TMEM69 (Transmembrane protein 69), Homo sapiens [Q5SWH9]

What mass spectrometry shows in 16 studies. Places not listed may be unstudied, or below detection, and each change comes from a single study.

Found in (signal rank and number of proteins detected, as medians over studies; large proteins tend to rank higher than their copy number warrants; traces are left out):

  myocardium; #3500 of 6000 (1 study)
  HEL92.1.7 cells; #3600 of 5800 (1 study)
  HaCaT cells; #4700 of 8400 (1 study)
  SET-2 cells; #4000 of 5900 (1 study)
  K562 cells; #4100 of 6200 (1 study)
  mobilized peripheral blood CD34+ cells; #4900 of 8300 (1 study)
  HEK293 cells; #5100 of 9100 (2 studies, 4700 to 5500)
  jejunal enteroids; #4400 of 6700 (1 study)
  RKO cells; #4900 of 7400 (1 study)
  leukemic stem/progenitor cells; #5200 of 7800 (1 study)
  T-REx-293 cells; #5900 of 8900 (1 study)
  cultured cancer cells; #5700 of 8300 (1 study)

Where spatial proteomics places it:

  nucleus (UniProt gives membrane); NCI-H2009 cells, HEK293 cells
  mitochondrion (UniProt gives membrane); NCI-H1975 cells

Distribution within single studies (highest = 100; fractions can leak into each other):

  SK-BR-3 cells 100, BT-549 cells 77, HCC1187 cells 65, HCC70 cells 49, down to MCF7 cells 25
  CAL-51 cells 100, SUM149PT cells 93, T47D cells 92, HCC1419 cells 72, down to MCF7 cells 36

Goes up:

  KRAS G13D vs wild-type KRAS expression [human HEK293 Flp-In T-REx cells with tetracycline-induced KRAS-APEX2 fusion]: 1.5× (n=3)

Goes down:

  10 µM TBBPS vs DMSO (8 days) [in vitro differentiated human SGBS adipocytes]: 1.6× (n=4)

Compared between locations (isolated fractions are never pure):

  cultured fibroblasts vs cultured keratinocytes [Homo sapiens]: quantified only in keratinocytes (n=5)